**TNIP1 (TNFAIP3-interacting protein 1) in Homo sapiens (entries 1 to 183 of 366)**

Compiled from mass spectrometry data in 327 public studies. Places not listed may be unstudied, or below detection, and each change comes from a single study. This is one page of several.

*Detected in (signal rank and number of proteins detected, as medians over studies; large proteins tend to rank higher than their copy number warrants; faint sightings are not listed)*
- RC-K8 cells: no. 860 of 7800 (1 study)
- LM2 cells: no. 1200 of 7400 (1 study)
- tumor pericytes: no. 1400 of 5600 (1 study)
- OCI-Ly1 cells: no. 1700 of 7900 (1 study)
- colorectal tumor: no. 2200 of 10000 (1 study)
- SK-MEL-239 cells: no. 1600 of 4700 (1 study)
- induced regulatory T cells: no. 1700 of 3500 (1 study)
- renal proximal tubular epithelial cells (Homo sapiens with BK polyomavirus): no. 2600 of 7500 (1 study)
- mature monocyte-derived dendritic cells: no. 1900 of 3800 (1 study)
- monocyte-derived mature dendritic cells: no. 1900 of 3900 (1 study)
- renal proximal tubular epithelial cells: no. 2600 of 7500 (1 study)
- skin-derived mast cells: no. 1900 of 4100 (1 study)
- monocyte-derived mature dendritic cells (Homo sapiens with Human alphaherpesvirus 2): no. 1900 of 3900 (1 study)
- urothelial cells: no. 2700 of 7500 (1 study)
- mature monocyte-derived dendritic cells (Homo sapiens with human herpesvirus 2): no. 1900 of 3800 (1 study)
- CD4+ T cells: no. 2800 of 7700 (2 studies)
- OVCAR-8 cells: no. 2600 of 6600 (1 study)
- bone marrow plasma cells: no. 2500 of 5900 (1 study)
- alveolar type 2 epithelial cells: no. 1600 of 2600 (1 study)
- SK-OV-3 cells: no. 1700 of 2900 (3 studies, 1200 to 2700)
- urothelial cells (Homo sapiens with BK polyomavirus): no. 2800 of 7500 (1 study)
- SUM159PT cells: no. 2600 of 6400 (3 studies, 1800 to 2900)
- keratinocytes: no. 2300 of 4900 (1 study)
- monocyte-derived mature dendritic cells (Homo sapiens with Human alphaherpesvirus 1): no. 2000 of 3900 (1 study)
- pancreatic cancer cell lines: no. 1900 of 3500 (1 study)
- A375 cells: no. 2900 of 7400 (6 studies, 890 to 4900)
- COR-L24 cells: no. 3100 of 8500 (1 study)
- CuFi-5 cells: no. 2000 of 3700 (1 study)
- activated CD4+ T cells: no. 2000 of 3400 (1 study)
- luminal progenitor cells: no. 2600 of 5800 (1 study)
- monocytes: no. 2000 of 3400 (2 studies, 1900 to 2100)
- HLE-B3 cells: no. 2300 of 4600 (1 study)
- bronchial epithelial cells (Homo sapiens with Severe acute respiratory syndrome coronavirus 2): no. 2600 of 5400 (1 study)
- NCI-H929 cells: no. 3300 of 8500 (1 study)
- SNU-C5 cells: no. 3200 of 8000 (1 study)
- cultured breast cell line: no. 3000 of 6900 (1 study)
- A549-ACE2 cells (Homo sapiens with Severe acute respiratory syndrome-related coronavirus): no. 2700 of 5700 (1 study)
- mature monocyte-derived dendritic cells (Homo sapiens with human herpesvirus 1): no. 2200 of 3800 (1 study)
- peripheral blood mononuclear cells: no. 2900 of 6300 (2 studies, 2100 to 3700)
- memory T cells: no. 2700 of 5500 (1 study)
- JJN-3 cells: no. 3400 of 8400 (1 study)
- THP-1 cells: no. 2800 of 5900 (3 studies, 1800 to 4300)
- intracellular in epithelial cells (Pseudomonas aeruginosa with Homo sapiens): no. 2400 of 4200 (1 study)
- BT-549 cells: no. 3200 of 7200 (2 studies, 2300 to 4100)
- TEX cells: no. 3100 of 6800 (1 study)
- SK-N-BE(2) cells: no. 3300 of 7600 (1 study)
- skin: no. 2200 of 3400 (1 study)
- SNU-C5 cells (Homo sapiens with Escherichia coli): no. 3700 of 9100 (1 study)
- SK-MEL-28 cells: no. 4000 of 11000 (1 study)
- Ramos cells: no. 3200 of 6700 (2 studies, 3100 to 3200)
- kidney tubular epithelial cells: no. 3700 of 9200 (1 study)
- 1321N1 cells: no. 4100 of 11000 (1 study)
- gingival fibroblasts (Homo sapiens with Human alphaherpesvirus 1): no. 2800 of 5200 (1 study)
- SU.86.86 cells: no. 3500 of 7900 (1 study)
- Ewing sarcoma cells: no. 3300 of 7300 (1 study)
- foreskin fibroblasts: no. 3300 of 7200 (1 study)
- MM.1S cells: no. 3300 of 7000 (3 studies, 2400 to 4700)
- bronchial epithelial cells (Homo sapiens with Severe acute respiratory syndrome-related coronavirus): no. 2900 of 5400 (1 study)
- monocyte-derived macrophages: no. 3000 of 5800 (3 studies, 2900 to 3700)
- HT-1080 cells: no. 3700 of 8500 (2 studies, 2800 to 4600)
- A-498 cells: no. 2900 of 5300 (2 studies, 1900 to 3900)
- HMy2.C1R cells: no. 3500 of 7700 (1 study)
- SCaBER cells: no. 3000 of 5400 (1 study)
- UT-7 cells: no. 3100 of 5900 (1 study)
- K029A cells: no. 3200 of 6300 (1 study)
- cholangiocytes: no. 3500 of 7500 (1 study)
- LS180 cells: no. 4300 of 11000 (1 study)
- EGI-1 cells: no. 3100 of 5800 (1 study)
- iPSC-derived dopaminergic neurons: no. 3800 of 8800 (1 study)
- T cells: no. 2800 of 4800 (4 studies, 2500 to 3000)
- MDA-MB-231 cells: no. 3200 of 6200 (15 studies, middle half 2500 to 3600)
- T2 cells: no. 2800 of 4700 (1 study)
- RPMI-8226 cells: no. 3200 of 6200 (2 studies, 2700 to 3800)
- MFM223 and MDA-MB-231 cells: no. 3400 of 6900 (1 study)
- lymphoma cell lines: no. 3900 of 9100 (1 study)
- U-87 MG cells: no. 3600 of 7400 (3 studies, 2100 to 4500)
- naive T cells: no. 3100 of 5400 (1 study)
- MOLM-13 cells: no. 3400 of 6600 (2 studies, 2000 to 4700)
- HL-60 cells: no. 2600 of 3800 (1 study)
- A549-ACE2 cells (Homo sapiens with Severe acute respiratory syndrome coronavirus 2): no. 3200 of 6000 (2 studies, 3000 to 3500)
- blood neutrophils: no. 2800 of 4400 (4 studies, 2200 to 3100)
- A549-ACE2 cells: no. 3300 of 6000 (2 studies, 2800 to 3700)
- RKO cells: no. 3600 of 7100 (4 studies, 2600 to 4500)
- bronchial epithelial cells: no. 3200 of 5500 (1 study)
- cardiac organoids: no. 3500 of 6600 (1 study)
- dermal microvascular endothelial cells: no. 3500 of 6700 (2 studies, 2500 to 4500)
- D283 Med cells: no. 4200 of 9600 (1 study)
- fibroblasts: no. 3700 of 7300 (1 study)
- mesenchymal stem cells: no. 3600 of 6900 (2 studies, 3200 to 4100)
- interventricular septum: no. 3300 of 5400 (1 study)
- SD-1 cells: no. 3300 of 5700 (1 study)
- LX-2 cells: no. 3800 of 7300 (2 studies, 2800 to 4800)
- OKF6/TERT1 cells: no. 2900 of 4100 (1 study)
- PSN1 cells: no. 4200 of 8900 (1 study)
- fibroblasts (Homo sapiens with Murine respirovirus): no. 3800 of 7300 (1 study)
- neutrophils: no. 3200 of 5000 (1 study)
- SEM cells: no. 4000 of 8100 (1 study)
- ME-1 cells: no. 3400 of 5800 (1 study)
- colon: no. 3000 of 4400 (3 studies, 2400 to 3200)
- iPSC-derived microglia: no. 3700 of 6700 (2 studies, 2500 to 4800)
- Jurkat cells: no. 3900 of 7500 (7 studies, 2800 to 5100)
- 1BR3-hTERT cells: no. 3900 of 7400 (1 study)
- LPS141 cells: no. 4100 of 8200 (1 study)
- Panc 10.05 cells: no. 3400 of 5500 (1 study)
- hTERT RPE-1 cells: no. 4000 of 7800 (2 studies, 3700 to 4300)
- Calu-3 cells (Homo sapiens with Severe acute respiratory syndrome coronavirus 2): no. 4000 of 7500 (2 studies, 3700 to 4200)
- 143B cells: no. 3100 of 4500 (1 study)
- RCC4 cells: no. 3600 of 6300 (1 study)
- MEG-01 cells: no. 4000 of 7400 (1 study)
- Burkitt lymphoma tumor: no. 3200 of 4900 (1 study)
- CD34+ hematopoietic stem/progenitor cells: no. 3900 of 7000 (1 study)
- CD4+CCR6+ T cells: no. 3300 of 5000 (1 study)
- OECM-1 cells: no. 3800 of 6700 (1 study)
- H441 cells: no. 4200 of 7700 (2 studies, 3700 to 4600)
- MV4-11 cells: no. 4100 of 7400 (3 studies, 3700 to 4800)
- MCF-7 cells: no. 4000 of 7300 (10 studies, middle half 3500 to 4700)
- KM12C cells: no. 3900 of 6800 (1 study)
- U2OS cells: no. 4200 of 7800 (6 studies, 1700 to 5100)
- melanoma cells: no. 4100 of 7400 (1 study)
- MIA PaCa-2 cells: no. 4000 of 7000 (1 study)
- MCF10A cells: no. 4100 of 7400 (3 studies, 3400 to 4300)
- Hs 578T cells: no. 3600 of 5500 (1 study)
- LS1034 cells: no. 4300 of 7900 (1 study)
- OCI-AML5 cells: no. 3700 of 5900 (1 study)
- SIG-M5 cells: no. 3700 of 5800 (1 study)
- liver spheroids: no. 3800 of 5900 (1 study)
- DLD-1 cells: no. 4700 of 9300 (2 studies, 4700 to 4800)
- DKFZ-BT66 cells: no. 3700 of 5700 (1 study)
- MDA-MB-468 cells: no. 5100 of 11000 (1 study)
- valve interstitial cells: no. 4300 of 7600 (1 study)
- RS4;11 cells: no. 3800 of 5800 (1 study)
- colon organoids: no. 4300 of 7500 (1 study)
- U937 cells: no. 4200 of 7300 (1 study)
- HEK293T cells: no. 4400 of 7800 (10 studies, middle half 2500 to 5400)
- HT-29 cells: no. 4700 of 9100 (3 studies, 3300 to 5900)
- pancreatic stroma: no. 3700 of 5300 (1 study)
- GP2d cells: no. 4100 of 6700 (1 study)
- HCCLM3 cells: no. 3800 of 5800 (1 study)
- SKM-1 cells: no. 3900 of 6000 (1 study)
- giant cell tumor of bone cells: no. 4200 of 7000 (1 study)
- A549 cells: no. 4400 of 7500 (10 studies, middle half 3900 to 4900)
- K562 cells: no. 4000 of 6400 (6 studies, 1800 to 5000)
- HEK293 cells: no. 4300 of 7200 (18 studies, middle half 3800 to 4800)
- GAMG cells: no. 4400 of 7400 (1 study)
- pericytes (Homo sapiens with Human immunodeficiency virus 1 with Severe acute respiratory syndrome coronavirus 2): no. 4100 of 6500 (1 study)
- Huh7 cells: no. 5100 of 9800 (3 studies, 4400 to 6400)
- HMC3 cells: no. 4700 of 8200 (1 study)
- VL-17A cells: no. 4000 of 6100 (1 study)
- Flp-In 293 cells: no. 4500 of 7700 (1 study)
- SNU-423 cells: no. 4200 of 6600 (1 study)
- granulosa cells: no. 3900 of 5700 (1 study)
- EOL-1 cells: no. 4000 of 5900 (1 study)
- EA.hy926 cells: no. 4600 of 7900 (2 studies, 4100 to 5100)
- pancreatic cancer cells: no. 4400 of 7000 (2 studies, 3900 to 4900)
- SH-SY5Y cells: no. 5100 of 9400 (4 studies, 4500 to 5700)
- HPAC cells: no. 4200 of 6100 (1 study)
- pericytes (Homo sapiens with Severe acute respiratory syndrome coronavirus 2): no. 4300 of 6500 (1 study)
- iPSC-derived macrophages: no. 4500 of 7200 (2 studies, 2800 to 6200)
- MD55A3 cells: no. 4700 of 7700 (1 study)
- A549 cells (Homo sapiens with Simian adenovirus Y25 with Severe acute respiratory syndrome coronavirus 2): no. 4300 of 6400 (1 study)
- MAST109 cells: no. 5000 of 8700 (1 study)
- bone marrow mesenchymal stem cells: no. 4500 of 7100 (1 study)
- Mast97 cells: no. 5000 of 8700 (1 study)
- OCI-AML2 cells: no. 4200 of 6100 (1 study)
- skin organoid epidermis: no. 4500 of 7100 (1 study)
- heart left ventricle: no. 4500 of 6800 (2 studies, 3400 to 5600)
- PC-3 cells: no. 4800 of 7500 (4 studies, 2600 to 5800)
- CD8+ CAR-T cells: no. 4400 of 6400 (1 study)
- A431 cells: no. 4900 of 7900 (1 study)
- SW1990 cells: no. 4600 of 7000 (1 study)
- A549 cells (Homo sapiens with Influenza A virus): no. 5200 of 8800 (2 studies, 4800 to 5600)
- HCT116 cells: no. 5000 of 8300 (6 studies, 2600 to 6100)
- leukemic stem/progenitor cells: no. 4900 of 7800 (1 study)
- AML cells: no. 4500 of 6600 (1 study)
- osteosarcoma cells: no. 4700 of 7100 (1 study)
- SK-MEL-147 cells: no. 5000 of 8000 (1 study)
- mobilized peripheral blood CD34+ cells: no. 5100 of 8300 (1 study)
- embryoid bodies: no. 4800 of 7200 (1 study)
- Flp-In T-REx 293 cells: no. 5100 of 8300 (1 study)
- MEL202 R625G-DEG cells: no. 5000 of 7900 (1 study)
- BLM cells: no. 5000 of 7700 (1 study)
- VCaP cells: no. 4800 of 7100 (1 study)
- osteoblasts: no. 4800 of 7100 (1 study)